Metabolites in resting mouse bone marrow-derived macrophages (GC-TOF MS)

Mouse bone marrow-derived macrophages were kept in a resting state with a vehicle (PBS) for 18 hours, then washed, pelleted and snap frozen. Their small polar metabolites and lipids were profiled by gas chromatography time-of-flight mass spectrometry after chemical derivatization. This method covers amino acids, organic acids, sugars, sterols and fatty acids well, but not larger or labile molecules such as nucleotide triphosphates or intact complex lipids.

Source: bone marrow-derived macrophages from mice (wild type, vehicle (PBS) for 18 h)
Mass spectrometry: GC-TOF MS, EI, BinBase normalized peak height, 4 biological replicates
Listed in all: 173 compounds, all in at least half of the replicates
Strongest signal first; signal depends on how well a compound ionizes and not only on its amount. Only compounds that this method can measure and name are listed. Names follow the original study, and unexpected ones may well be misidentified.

Cholesterol
Glycerol
Aspartic acid
myo-Inositol
beta-Alanine
Phosphate
Pyrophosphate
Pyroglutamic acid
Glycerol 3-phosphate
Creatinine
Glutamic acid
Stearic acid
Ethanolamine
Glycine
Alanine
Phosphoethanolamine
4-Hydroxybutyric acid
Citric acid
Serine
AMP
Leucine
Proline
Palmitic acid
Succinic acid
3-Hydroxypropionic acid
Valine
Hydroxycarbamic acid
CMP
Taurine
4-Aminobutyric acid
Pelargonic acid
Aminomalonic acid
Cysteine
N-Acetylaspartic acid
Isoleucine
Benzoic acid
Lysine
Zymosterol
Lauric acid
Asparagine
Lactic acid
Fumaric acid
Hexitol
MG 18:1
Urea
Malic acid
Succinic semialdehyde
Tyrosine
Threonine
Inosine monophosphate
Phenylalanine
5-Aminovaleric acid
Citrulline
2-Pyrrolidinone
Glutamine
Nicotinamide
Methionine
2-Oxobutanoic acid
Sorbitol
Parabanic acid
Pyruvic acid
Arachidic acid
2-Hydroxyglutaric acid
Sphingosine
1,3-Propanediol
2,5-Dihydroxypyrazine
Pentadecanoic acid
UDP-N-acetylglucosamine
Glucose 1-phosphate
Arachidonic acid
Tryptophan
Heptadecanoic acid
MG 16:0
Docosahexaenoic acid
Fucose
Adenine
Putrescine
Isothreonic acid
Glycyl-Tyrosine
Glutaric acid
Hypoxanthine
Uric acid
Adenosine
Palatinitol
Dihydrocholesterol
Glycolic acid
Cytosine
Lyxitol
Methylmaleic acid
Glucaric acid
Cystine
2-Hydroxyvaleric acid
Myristic acid
Glycerol 2-phosphate
Spermidine
Dihydroxyacetone
Uracil
2-Ketoisocaproic acid
Ribose 5-phosphate
Histidine
Ribose
2-Oxoglutaric acid
Adipic acid
Inosine
Guanidoacetic acid
Glyceric acid
Capric acid
Oxalic acid
3-Aminoisobutyric acid
Lignoceric acid
Salicylaldehyde
N-Acetylmannosamine
Cytidine
Inositol 4-phosphate
Thymidine
Levoglucosan
Uridine 5'-monophosphate
Chimyl alcohol
Xylitol
TMP
Uridine
Oleamide
Ribitol
N-Carbamoylglutamic acid
Shikimic acid
3,4-Dihydroxyhydrocinnamic acid
1,2-Anhydro-myo-inositol
1-Hexadecanol
MG 18:0
Linoleic acid
3-Hydroxy-3-methylglutaric acid
Xanthine
Aconitic acid
Cholestenone
Mucic acid
5-Methoxytryptamine
alpha-Tocopherol
5'-Methylthioadenosine
Batyl alcohol
Salicylic acid
Pyridoxal 5'-phosphate
Ribonic acid
Hexuronic acid
Galactonic acid
Bisphosphoglyceric acid
Cellobiose
Orotic acid
Enolpyruvic acid
Glucoheptulose
Thymine
Oleic acid
Glucose
3-Phosphoglyceric acid
Mannose
Isomaltose
Maltose
Xylose
Lactitol
Melezitose
N-Carbamoylaspartic acid
Hexose 6-phosphate
Maleic acid
Threonic acid
2-Aminoadipic acid
Gondoic acid
N-Acetylhexosamine
Cysteinylglycine
Guanosine
Gluconic acid
Lanosterol
Tartaric acid
Inulotriose
Palmitoleic acid

Cholesterol and glycerol give the strongest signals, followed by aspartate, myo-inositol, beta-alanine and inorganic phosphate and pyrophosphate. The high myo-inositol signal fits its role as an osmolyte.